Title: ACS2 – Acetyl-coenzyme A synthetase 2, Saccharomyces cerevisiae

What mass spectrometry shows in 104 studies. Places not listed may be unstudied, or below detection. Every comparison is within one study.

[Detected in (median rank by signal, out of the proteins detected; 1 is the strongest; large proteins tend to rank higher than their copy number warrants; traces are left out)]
  cultured cells | rank 210 of 2800 (92 studies, middle half 140 to 260)
  colonies | rank 330 of 2500 (1 study)
  meiotic cells | rank 430 of 2600 (1 study)

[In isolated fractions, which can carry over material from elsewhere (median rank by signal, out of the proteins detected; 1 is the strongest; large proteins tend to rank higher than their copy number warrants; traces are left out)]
  cultured cells, crude membranes | rank 120 of 3500 (1 study)
  cultured cells, 78,000 g pellet | rank 140 of 2800 (1 study)
  cultured cells, cytosol | rank 180 of 2600 (1 study)
  cultured cells, 24,000 g pellet | rank 200 of 3400 (1 study)
  cultured cells, nucleus | rank 220 of 3400 (2 studies, 180 to 260)
  cultured cells, soluble fraction | rank 180 of 2200 (4 studies, 120 to 220)
  cultured cells, insoluble fraction | rank 220 of 3000 (2 studies, 220 to 230)
  cultured cells, 12,000 g pellet | rank 310 of 3600 (1 study)
  cultured cells, chromatin | rank 340 of 4300 (2 studies, 250 to 440)
  cultured cells, ribosomes | rank 250 of 1900 (1 study)
  cultured cells, pellet fraction (high molecular weight complexes) | rank 210 of 830 (1 study)
  cultured cells, carbonate-washed membranes | rank 400 of 2900 (1 study)
  cultured cells, mitochondria | rank 430 of 3000 (3 studies, 420 to 580)
  cultured cells, 6,000 g pellet | rank 510 of 4000 (1 study)
  cultured cells, 1,000 g pellet | rank 500 of 3900 (1 study)
  cultured cells, 3,000 g pellet | rank 520 of 3900 (1 study)

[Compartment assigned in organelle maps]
  nucleus | yeast cells

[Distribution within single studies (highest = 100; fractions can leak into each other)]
  fractions of cultured cells: crude membranes 100, whole 100, carbonate-washed membranes 49, ER membranes, Rtn1 immunoisolation 25
  fractions of cultured cells: 100 kDa filter retentate 100, 50 kDa filter retentate 31, 30 kDa filter retentate 22
  fractions of cultured cells: 78,000 g pellet 100, cytosol 77, 24,000 g pellet 43, 12,000 g pellet 27, down to 6,000 g pellet 20

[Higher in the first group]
  nitrogen limitation (C/N 30) vs carbon limitation, in Saccharomyces cerevisiae chemostat cultures at dilution rate 0.2 per hour: 1.6-fold (n=2)
  nitrogen limitation (C/N 50) vs carbon limitation, in Saccharomyces cerevisiae chemostat cultures at dilution rate 0.2 per hour: 2.1-fold (n=2)
  nitrogen limitation (C/N 115) vs carbon limitation, in Saccharomyces cerevisiae chemostat cultures at dilution rate 0.2 per hour: 2.3-fold (n=2)
  12 °C vs 30 °C, in Saccharomyces cerevisiae bioethanol strain Ethanol Red grown in anaerobic glucose-limited chemostats: 2.2-fold (n=3)
  Hsf1 depletion with Msn2/Msn4 deletion vs wild type, at 37 °C for 60 min, in Saccharomyces cerevisiae cells: 1.6-fold (n=3)
  ethanol vs glucose as carbon source, wild type, in Saccharomyces cerevisiae cells: 2.2-fold (n=4)
  oleate vs glucose as carbon source, in whole cells of Saccharomyces cerevisiae strain BY4741: 1.6-fold (n=4)

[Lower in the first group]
  37 °C for 60 min vs 25 °C, wild type, in Saccharomyces cerevisiae cells: 1.5-fold (n=3)
  5 h vs 0 h in sporulation medium, in diploid SK1 budding yeast cells: 1.8-fold (n=3)
  10 h vs 0 h in sporulation medium, in diploid SK1 budding yeast cells: 3.6-fold (n=3)
  prior heat shock vs no heat shock, 20 h glucose starvation, in haploid Saccharomyces cerevisiae cells grown in SCD medium: 2.2-fold (n=4)

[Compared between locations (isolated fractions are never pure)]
  pellet vs supernatant fraction, unstressed, in high-speed sedimentation fractions of cross-linked lysate of Saccharomyces cerevisiae cells expressing Myc-tagged Tpk3: 2.7-fold lower (n=3)
  Elo3-isolated ER membranes vs whole cell lysate, in Saccharomyces cerevisiae cells expressing Elo3 bait grown in SCD complete medium: 2.6-fold lower (n=3)
  Rtn1-isolated ER membranes vs whole cell lysate, in Saccharomyces cerevisiae cells expressing Rtn1 bait grown in SCD complete medium: 2.2-fold lower (n=3)